**dnajc11a DnaJ (Hsp40) homolog, subfamily C, member 11, Danio rerio**

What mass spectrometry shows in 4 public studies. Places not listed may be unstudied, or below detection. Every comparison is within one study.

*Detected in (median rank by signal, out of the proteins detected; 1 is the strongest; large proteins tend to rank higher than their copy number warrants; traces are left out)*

  sperm  #1300 of 4700 (1 study)
  ventricle  #1800 of 5000 (1 study)
  atrium  #2100 of 5300 (1 study)
  PAC2 cells  #2500 of 6400 (1 study)
  larva  #3600 of 6000 (1 study)